GRIP and coiled-coil domain-containing protein 1 (Gcc1) in Mus musculus

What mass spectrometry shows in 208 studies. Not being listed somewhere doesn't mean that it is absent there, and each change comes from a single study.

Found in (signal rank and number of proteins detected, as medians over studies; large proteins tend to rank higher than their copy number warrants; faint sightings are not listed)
• primary neurons [#690 of 9200 (1 study)]
• pluripotent stem cells [#730 of 7000 (1 study)]
• J774A.1 cells [#1200 of 5900 (1 study)]
• B16-F10 cells [#1300 of 7400 (1 study)]
• Th17 cells [#1400 of 6000 (1 study)]
• B16 cells [#1400 of 5600 (1 study)]
• BMA3.1A7 cells [#1600 of 5500 (1 study)]
• gonadal white adipocytes [#1900 of 7600 (1 study)]
• RAW264.7 cells [#1500 of 4500 (2 studies, 1200 to 1700)]
• Neuro-2a cells [#2000 of 7200 (2 studies, 1700 to 2300)]
• hepatoma cells [#2300 of 8600 (1 study)]
• colon epithelial cells [#2100 of 7300 (2 studies, 2000 to 2300)]
• cortical GFP-negative cells [#1500 of 3200 (1 study)]
• blood myeloid cells [#2000 of 6000 (1 study)]
• podocytes [#2300 of 7400 (1 study)]
• bone marrow-derived macrophages [#2100 of 5800 (4 studies, 1300 to 4400)]
• lung fibroblasts [#2400 of 7100 (1 study)]
• sublingual gland [#1800 of 3900 (1 study)]
• T cells [#2500 of 7400 (1 study)]
• femur [#2300 of 6200 (1 study)]
• MH22a cells [#2300 of 6300 (1 study)]
• spleen [#2600 of 7500 (7 studies, 2000 to 4600)]
• epididymal white adipose tissue [#2500 of 6700 (2 studies, 1300 to 3600)]
• immortalized bone marrow-derived macrophages [#2300 of 5600 (2 studies, 1700 to 2900)]
• mini-oocytes [#2400 of 6000 (1 study)]
• mast cells [#2500 of 6600 (1 study)]
• pelvis [#2500 of 6100 (1 study)]
• forearm bone [#2600 of 6400 (1 study)]
• B cells [#2700 of 6800 (2 studies, 1700 to 3700)]
• lung neutrophils [#2100 of 4200 (1 study)]
• subcutaneous white adipose tissue [#2800 of 7100 (2 studies, 1600 to 4000)]
• liver sinusoidal endothelial cells [#2700 of 6500 (1 study)]
• NIH-3T3 cells [#2500 of 5700 (3 studies, 560 to 3400)]
• peritoneal mast cells [#2300 of 4700 (1 study)]
• midbrain [#2400 of 5100 (1 study)]
• submandibular gland [#2100 of 3900 (1 study)]
• Paneth cells (Mus musculus with Salmonella enterica) [#2300 of 4600 (1 study)]
• neural progenitor cells [#2700 of 6300 (1 study)]
• activated CD4+ T cells [#2300 of 4400 (1 study)]
• diaphragm [#2800 of 6100 (1 study)]
• pancreatic islets [#3300 of 8400 (3 studies, 2600 to 4600)]
• Paneth cells [#2400 of 4600 (1 study)]
• somites [#3200 of 7800 (1 study)]
• dorsal root ganglion [#3300 of 7900 (3 studies, 3200 to 3400)]
• large intestine [#3200 of 7300 (1 study)]
• glomeruli [#3700 of 9700 (1 study)]
• colon epithelium (Mus musculus with Citrobacter rodentium) [#3000 of 6300 (1 study)]
• retina [#3300 of 7500 (2 studies, 3000 to 3500)]
• cortical neurons [#3000 of 6200 (4 studies, 1600 to 4400)]
• anterior presomitic mesoderm [#3400 of 7800 (1 study)]
• cortical neurons (Mus musculus with West Nile virus) [#2700 of 4800 (1 study)]
• posterior presomitic mesoderm [#3400 of 7800 (1 study)]
• round spermatids [#3300 of 7000 (1 study)]
• testis [#3300 of 7200 (4 studies, 2700 to 4900)]
• embryonic stem cells [#3200 of 6700 (6 studies, 2100 to 4700)]
• lymph node T cells [#3300 of 7000 (1 study)]
• cerebellum [#3300 of 7000 (2 studies, 2500 to 4100)]
• fibroblasts [#3500 of 7900 (1 study)]
• bone marrow neutrophils [#2600 of 4200 (1 study)]
• Th2 cells [#3400 of 7200 (2 studies, 3200 to 3600)]
• liver [#3100 of 5800 (42 studies, middle half 2700 to 3500)]
• kidney [#3700 of 8200 (3 studies, 3500 to 4100)]
• liver endothelial cells [#2600 of 4100 (1 study)]
• activated splenocytes [#2900 of 5000 (1 study)]
• subcutaneous adipose tissue [#3800 of 8700 (1 study)]
• visceral adipose tissue [#3800 of 8700 (1 study)]
• striatum [#3700 of 7800 (3 studies, 2500 to 3700)]
• hepatocytes [#3400 of 6600 (3 studies, 1800 to 3700)]
• ML-1 cells [#3500 of 7000 (1 study)]
• E0771 cells [#3200 of 6000 (1 study)]
• intestine [#3700 of 7800 (2 studies, 2700 to 4700)]
• ovary [#3800 of 7900 (1 study)]
• brain [#3600 of 7100 (10 studies, middle half 3300 to 4400)]
• colon (Mus musculus with Citrobacter rodentium) [#3000 of 4700 (1 study)]
• Hoxb8-derived macrophages [#3100 of 5100 (2 studies, 2800 to 3400)]
• neocortex [#3100 of 5100 (1 study)]
• lung [#3900 of 7900 (7 studies, 1700 to 6300)]
• tenocytes [#3500 of 6200 (1 study)]
• marginal zone B cells [#3200 of 4900 (1 study)]
• splenic marginal zone B cells [#3200 of 4900 (1 study)]
• thymus [#4000 of 8000 (1 study)]
• CD4+ T cells [#3900 of 7200 (4 studies, 2800 to 4800)]
• skin fibroblasts [#3400 of 5400 (1 study)]
• embryo head [#4000 of 7400 (1 study)]
• pancreas [#4000 of 7400 (2 studies, 3900 to 4100)]
• forebrain excitatory neurons [#3200 of 4700 (1 study)]
• astrocytes [#3700 of 6200 (1 study)]
• gonadal adipose tissue [#3800 of 6400 (1 study)]
• CD8+ T cells [#3900 of 6900 (6 studies, 2200 to 5500)]
• spermatogonia [#3700 of 5900 (2 studies, 3200 to 4100)]
• bone marrow inflammatory monocytes [#3900 of 6700 (1 study)]
• stomach [#4200 of 7700 (3 studies, 3300 to 5100)]
• pancreatic cancer cells [#4000 of 7100 (1 study)]
• glomerulus [#3800 of 6200 (2 studies, 3200 to 4400)]
• brown adipose tissue [#4100 of 7000 (2 studies, 4000 to 4100)]
• embryonic fibroblasts [#4100 of 6900 (10 studies, middle half 2800 to 4800)]
• activated B cells [#4300 of 7800 (2 studies, 4100 to 4500)]
• iKras PDAC cells [#3500 of 5100 (1 study)]
• macrophages [#3600 of 5500 (2 studies, 3500 to 3700)]
• hippocampal graft (Homo sapiens with Mus musculus) [#4300 of 7600 (1 study)]
• small intestine [#3600 of 5200 (1 study)]
• colon [#4800 of 9400 (2 studies, 4800 to 4900)]
• bone marrow [#4300 of 7600 (2 studies, 3700 to 5000)]
• preosteoclasts [#3800 of 5600 (1 study)]
• microglia [#4000 of 6000 (2 studies, 3500 to 4400)]
• hippocampus [#4500 of 7600 (2 studies, 4300 to 4600)]
• sciatic nerve [#3900 of 5800 (2 studies, 3100 to 4700)]
• proximal colon [#4000 of 5900 (1 study)]
• BV-2 cells [#4400 of 7100 (2 studies, 3900 to 4800)]
• thoracic aorta [#4600 of 7900 (1 study)]
• distal colon [#4000 of 6000 (1 study)]
• cerebral cortex [#4900 of 8600 (1 study)]
• cytotoxic T cells [#4100 of 6000 (1 study)]
• peritoneal macrophages [#4400 of 6800 (1 study)]
• blood progenitor cells [#4900 of 8300 (1 study)]
• spinal cord macrophages [#4900 of 8400 (1 study)]
• muscle stem cells [#4600 of 6900 (1 study)]
• IMG microglial cells [#4900 of 7700 (2 studies, 4700 to 5100)]
• kidney glomerulus [#5200 of 8800 (1 study)]
• cultured microglia [#4700 of 7000 (1 study)]
• C2C12 cells [#4800 of 7200 (1 study)]
• hippocampal neurons [#5000 of 7300 (2 studies, 4600 to 5400)]
• Hepa 1-6 cells [#5300 of 7800 (1 study)]
• MIN6 cells [#5500 of 8300 (1 study)]
• thalamus [#5900 of 8800 (1 study)]

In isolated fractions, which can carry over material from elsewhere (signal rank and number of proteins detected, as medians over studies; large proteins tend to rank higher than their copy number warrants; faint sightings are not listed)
• pluripotent stem cells, chromatin [#1300 of 5600 (1 study)]
• liver, cytoplasm [#1800 of 6600 (1 study)]
• bone marrow, cytoplasm [#2300 of 8000 (1 study)]

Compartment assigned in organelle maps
• cytoplasm [liver]

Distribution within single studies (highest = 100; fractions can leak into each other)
• liver 100, large intestine 71, stomach 66, bone marrow 55, down to lung 39
• dorsal root ganglion 100, dorsal spinal cord 99, paw skin 36

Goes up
• mouse EPP2 pancreatic cancer cells with doxycycline-induced Cas9; Elp3 knockout vs control, both with 50 nM rapamycin: 1.6-fold (n=5)
• livers of adult female mice after 24 h fasting; hepatocyte Tsc1 knockout with RagA GTP vs wild type: 1.3-fold (n=4)
• quiescent primary lung fibroblasts from mice, grown to confluence in culture; 32 °C vs 37 °C, both in 350 mOsm/l medium: 1.3-fold (n=2)
• oocyte-like cells (mini-oocytes) induced in culture from mouse embryonic stem cells vs fully grown oocytes collected from ovaries of mice; 4F mini-oocytes (day 21) vs in vivo fully grown oocytes: 3.5-fold (n=3)
• oocyte-like cells (mini-oocytes) induced in culture from mouse embryonic stem cells vs fully grown oocytes collected from ovaries of mice; 8F mini-oocytes (day 21) vs in vivo fully grown oocytes: 3-fold (n=3)
• right ventricle of adult mice; chronic hypoxia added to high-fat diet and L-NAME vs high-fat diet and L-NAME alone: quantified only in RV RV-HFpEF (n=5)
• sorted male germ cells from mouse testis; zygotene vs leptotene spermatocytes: 1.9-fold (n=3)

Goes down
• CD8+ T cells from wild-type mice; CD3/CD28 stimulation for 48 h vs not stimulated, Foxk1 knockout: 1.6-fold (n=4)
• EpCAM+ colonic epithelial cells sorted from distal colon of C57BL/6 mice; wild-type C. rodentium-attached cells (6 dpi) vs uninfected: 1.6-fold (n=3)
• EpCAM+ colonic epithelial cells sorted from distal colon of C57BL/6 mice; CRM12 C. rodentium-attached cells (6 dpi) vs uninfected: 1.6-fold (n=3)
• mouse embryonic fibroblasts and early iPSC colonies during reprogramming with Yamanaka factors; day 3 vs day 0 of reprogramming, wild-type: 2.6-fold (n=3)
• mouse embryonic fibroblast (MEF) cells; osmotic stress (sucrose 450 mosm/L, 24 h) vs control medium, both mock transfected: quantified only in mock control (n=5)

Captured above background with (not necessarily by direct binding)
• biotinylated proteins captured from hippocampal CA1 of mice; PSD95-TurboID in stratum oriens vs control TurboID: quantified only in Stratum oriens (n=4)
• biotinylated proteins captured from hippocampal CA1 of mice; PSD95-TurboID in stratum radiatum vs control TurboID: quantified only in Stratum radiatum (n=4)
• streptavidin pull-downs from mouse P19 cells expressing gamma1-COP-ultraID vs streptavidin pull-downs from mouse P19 cells expressing ultraID-Ago2; gamma1-COP-ultraID pull-down vs Ago2-ultraID pull-down, mock-treated: quantified only in gamma1-COP mock (n=3)
• streptavidin pull-downs from mouse P19 cells expressing gamma2-COP-ultraID vs streptavidin pull-downs from mouse P19 cells expressing ultraID-Ago2; gamma2-COP-ultraID pull-down vs Ago2-ultraID pull-down, mock-treated: quantified only in gamma2-COP mock (n=3)

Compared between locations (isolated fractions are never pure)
• Mus musculus; liver vs brain: 1.6-fold higher (n=2)
• Mus musculus nuclear extract; lung vs liver, ZT7: 1.5-fold lower (n=3)
• Mus musculus; sorted mast cells vs total peritoneal exudate cells: 2.9-fold higher (n=6)

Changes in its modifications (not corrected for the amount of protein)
• Y480 phosphotyrosine (Q9D4H2): mouse NMuMG mammary epithelial cells stably expressing the indicated construct; Fgfr2 lacking exon 18 vs full-length Fgfr2: 1.6-fold lower (n=3)
• Y531 phosphotyrosine (Q9D4H2): mouse NMuMG mammary epithelial cells stably expressing the indicated construct; Fgfr2 lacking exon 18 vs full-length Fgfr2: 3.6-fold lower (n=3)